== Mus musculus Sypl (Synaptophysin-like protein) ==

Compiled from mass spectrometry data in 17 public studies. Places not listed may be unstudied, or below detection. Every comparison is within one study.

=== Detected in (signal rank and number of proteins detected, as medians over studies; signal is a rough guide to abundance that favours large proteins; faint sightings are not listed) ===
mast cells: #1300 of 6600 (1 study)
Hepa 1-6 cells: #1900 of 4500 (1 study)
lens fiber cells: #1400 of 2400 (1 study)
bone marrow-derived macrophages: #2400 of 6200 (2 studies, 1500 to 3200)
kidney: #3000 of 6600 (3 studies, 1400 to 3300)
intestine: #3400 of 8000 (1 study)
thalamus: #4100 of 8800 (1 study)
posterior presomitic mesoderm: #3700 of 7400 (1 study)
Th2 cells: #3800 of 7100 (1 study)
prefrontal cortex: #3600 of 6200 (1 study)
somites: #4100 of 7500 (1 study)
anterior presomitic mesoderm: #4100 of 7500 (1 study)
ML-1 cells: #4100 of 7000 (1 study)
testis: #4700 of 7500 (2 studies, 2000 to 7300)
B cells: #5100 of 7500 (1 study)
hippocampus: #5700 of 8400 (1 study)

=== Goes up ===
splenic CD23+ B cells from mice, purified and stimulated in vitro | TLR9 ligand added vs none, in wild-type B cells stimulated with anti-IgM and anti-CD40 | 1.7× (n=4)
splenic CD23+ B cells from mice, purified and stimulated in vitro | TLR9 ligand added vs none, in Rock1 knockout B cells stimulated with anti-IgM and anti-CD40 | 1.5× (n=4)
primary CD4+ T cells from mice transduced with an empty vector | CD3/CD28 activation for 48 h vs non-stimulated, empty vector | 1.7× (n=4)

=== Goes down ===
hippocampus of 10-week-old male mice | CMTR1 conditional knockout (Emx1-Cre) vs wild type | 1.4× (n=4)